NAM2 (Leucine--tRNA ligase, mitochondrial), Saccharomyces cerevisiae [P11325]

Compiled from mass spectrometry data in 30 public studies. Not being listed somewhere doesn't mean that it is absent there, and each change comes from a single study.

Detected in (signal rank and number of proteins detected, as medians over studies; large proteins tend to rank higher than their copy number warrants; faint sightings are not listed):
meiotic cells	#1300 of 2600 (1 study)
cultured cells	#2000 of 3800 (24 studies, middle half 1400 to 2300)

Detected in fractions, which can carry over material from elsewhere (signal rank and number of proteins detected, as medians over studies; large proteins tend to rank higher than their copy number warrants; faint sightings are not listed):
cultured cells, mitochondria	#540 of 2800 (5 studies, 100 to 830)

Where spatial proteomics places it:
mitochondrion	yeast cells

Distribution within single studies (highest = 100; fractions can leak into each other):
fractions of cultured cells: 3,000 g pellet 100, 1,000 g pellet 84, 6,000 g pellet 26, 24,000 g pellet 17, down to cytosol 16

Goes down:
nitrogen limitation (C/N 30) vs carbon limitation, in Saccharomyces cerevisiae chemostat cultures at dilution rate 0.2 per hour: 1.3x (n=2)
nitrogen limitation (C/N 50) vs carbon limitation, in Saccharomyces cerevisiae chemostat cultures at dilution rate 0.2 per hour: 1.6x (n=2)
nitrogen limitation (C/N 115) vs carbon limitation, in Saccharomyces cerevisiae chemostat cultures at dilution rate 0.2 per hour: 1.6x (n=2)
2 h recovery vs YPE growth, wild type, in Saccharomyces cerevisiae cells: 1.7x (n=3)

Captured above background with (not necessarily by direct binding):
FLAG-tagged Jlp2 pull-down vs HA-tagged Jlp2 control, in anti-FLAG pull-downs from Saccharomyces cerevisiae cells: 5.5x (n=4)